**PA14_05890, Putative stomatin-like transmembrane protein, Pseudomonas aeruginosa**

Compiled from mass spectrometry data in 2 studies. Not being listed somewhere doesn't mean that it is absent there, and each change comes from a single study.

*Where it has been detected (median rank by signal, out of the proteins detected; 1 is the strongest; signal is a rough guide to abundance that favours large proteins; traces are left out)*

* pellicle biofilm | no. 570 of 1800 (1 study)

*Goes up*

* 24 h carbon starvation (after nitrogen starvation) vs 48 h nitrogen starvation [Pseudomonas aeruginosa UCBPP-PA14 cells in MOPS minimal medium]: 2.2x (n=4)

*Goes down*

* nutrient-replete growth vs 48 h nitrogen starvation [Pseudomonas aeruginosa UCBPP-PA14 cells in MOPS minimal medium]: 9.3x (n=4)